**Mus musculus Protein kinase C theta type (Prkcq) [Q02111]**

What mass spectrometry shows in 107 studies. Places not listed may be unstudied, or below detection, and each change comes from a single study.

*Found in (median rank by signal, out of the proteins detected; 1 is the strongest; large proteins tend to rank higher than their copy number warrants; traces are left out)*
B16-F10 cells; no. 1100 of 7400 (1 study)
quadriceps muscle; no. 820 of 4000 (3 studies, 410 to 1200)
diaphragm; no. 1100 of 6100 (1 study)
activated CD4+ T cells; no. 960 of 4600 (2 studies, 890 to 1000)
CD4+ T cells; no. 1200 of 6600 (8 studies, middle half 980 to 1600)
muscle; no. 940 of 3500 (1 study)
lymph node T cells; no. 1400 of 7000 (1 study)
naive CD8+ T cells; no. 1200 of 4700 (2 studies, 1100 to 1300)
spleen T cells; no. 1000 of 3300 (1 study)
naive CD4+ T cells; no. 1100 of 3800 (3 studies, 990 to 1400)
spinal cord stem cell cultures; no. 1300 of 4900 (1 study)
T cells; no. 1500 of 6100 (3 studies, 1300 to 2300)
cytotoxic T cells; no. 1700 of 6600 (5 studies, 1300 to 1800)
γδT17 cells; no. 1800 of 6100 (1 study)
soleus muscle; no. 1600 of 4900 (4 studies, 950 to 2600)
CD8+ T cells; no. 1800 of 6600 (13 studies, middle half 1000 to 2000)
T-cell blasts; no. 1500 of 4100 (1 study)
thymus; no. 2100 of 7800 (3 studies, 1500 to 3500)
gastrocnemius muscle; no. 1500 of 3800 (4 studies, 460 to 2000)
natural killer cells; no. 1700 of 4600 (2 studies, 1300 to 2100)
Th2 cells; no. 2200 of 7200 (2 studies, 1100 to 3300)
splenic CD4+ T cells; no. 1100 of 1700 (1 study)
tibialis anterior muscle; no. 1600 of 3000 (1 study)
cancer-associated fibroblasts; no. 2200 of 5500 (1 study)
skeletal muscle; no. 1800 of 3600 (13 studies, middle half 1600 to 2000)
liver endothelial cells; no. 2000 of 4100 (1 study)
muscle-tendon junction; no. 2000 of 3400 (1 study)
striatum; no. 3100 of 7800 (3 studies, 2400 to 6200)
activated splenocytes; no. 2600 of 5000 (1 study)
blood basophils; no. 2400 of 3700 (1 study)
sciatic nerve; no. 3300 of 6700 (4 studies, 1900 to 4000)
colon (Mus musculus with Citrobacter rodentium); no. 2900 of 4700 (1 study)
cerebral cortex; no. 4300 of 8600 (1 study)
Th17 cells; no. 3600 of 6000 (1 study)
spleen; no. 4000 of 7500 (7 studies, 2500 to 5900)
glomeruli; no. 4700 of 9700 (1 study)
brain; no. 4200 of 6900 (2 studies, 2500 to 5900)
dorsal root ganglion; no. 4500 of 7900 (3 studies, 3000 to 4600)
bone marrow; no. 4600 of 7600 (2 studies, 3800 to 5400)
kidney; no. 4500 of 7100 (2 studies, 3600 to 5500)
thalamus; no. 5300 of 8800 (1 study)
B cells; no. 4900 of 7500 (1 study)
lung; no. 4700 of 7000 (1 study)
gonadal white adipocytes; no. 5200 of 7600 (1 study)

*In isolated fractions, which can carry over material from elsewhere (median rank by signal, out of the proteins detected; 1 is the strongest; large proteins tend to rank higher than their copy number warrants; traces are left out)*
gastrocnemius muscle, soluble fraction; no. 470 of 4300 (1 study)
T-cell blasts, T-cell immunological synaptosomes; no. 460 of 3300 (1 study)

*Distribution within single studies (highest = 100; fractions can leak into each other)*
thymus 100, spleen 32, lung 29

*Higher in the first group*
splenic follicular B cells from mice, sorted and activated in culture with anti-IgM and IL-4 for 24 h; Myc knockout vs control: 2x (n=3)
cultured primary mouse mast cells; IL-4 vs untreated: 1.7x (n=4)
cultured primary mouse mast cells; IgE and IL-4 vs untreated: 2.1x (n=4)

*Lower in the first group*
primary CD4+ T cells from mice transduced with an empty vector; CD3/CD28 activation for 24 h vs non-stimulated, empty vector: 1.7x (n=4)
primary CD4+ T cells from mice transduced with an empty vector; CD3/CD28 activation for 48 h vs non-stimulated, empty vector: 2x (n=4)
CD8+ T cells from wild-type mice; CD3/CD28 stimulation for 48 h vs not stimulated, Foxk1 knockout: 3.6x (n=4)
decellularized extracellular matrix of colon from mice; DSS colitis day 10 vs healthy: 3.5x (n=5)
Lin-negative leukemia stem cells sorted from spleens of leukemic mice; Slc6a6 (TauT) knockout vs wild type: 3.6x (n=5)
allograft tumors of mouse melanoma cells grown in C57BL/6 mice; Ndufs4 knockout vs non-targeting control: 1.6x (n=4)
naive CD4+ T cells purified from spleens of mice; 24 h activation with anti-CD3/CD28 vs resting, young mice: 1.9x (n=3)
right ventricle of mice; Pkp2 conditional knockout vs control: 1.8x (n=5)
sciatic nerve of C57BL/6J mice; 14-week-old vs 4-week-old females: 1.5x (n=3)

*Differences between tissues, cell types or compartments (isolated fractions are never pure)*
Mus musculus; cTECs vs mTECs: 1.6x higher (n=3)
Mus musculus nuclear extract; lung vs liver, ZT10: 2.3x higher (n=3)
Mus musculus T-cell blasts; TIS vs parental cell lysate: 9x higher (n=3)
Mus musculus T-cell blasts; exosomes vs parental cell lysate: 2.5x higher (n=3)
Mus musculus T-cell blasts; TIS vs parental cell lysate: 14x higher (n=3)
Mus musculus T-cell blasts; exosomes vs parental cell lysate: 2.2x higher (n=3)
Mus musculus; thymus vs spleen: 2.5x higher (n=3)

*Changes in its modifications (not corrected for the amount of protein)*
S676 phosphorylation (Q02111): cortex of 4-6 week-old mice; TrkC D240A;D242A knock-in vs wild type: 1.4x lower (n=4)
T538 phosphorylation (Q02111): cortex of 4-6 week-old mice; TrkC D240A;D242A knock-in vs wild type: 1.4x higher (n=4)